**PE 20:0_22:5**

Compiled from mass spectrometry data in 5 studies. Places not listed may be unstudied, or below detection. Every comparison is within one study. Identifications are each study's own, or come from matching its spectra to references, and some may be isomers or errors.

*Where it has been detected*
- liver (Mus musculus) — 2 studies
- skeletal muscle (Danio rerio) — 1 study
- whole body (Haemonchus contortus) — 1 study

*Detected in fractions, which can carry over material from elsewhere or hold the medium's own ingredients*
- skeletal muscle, mitochondria (Mus musculus) — 1 study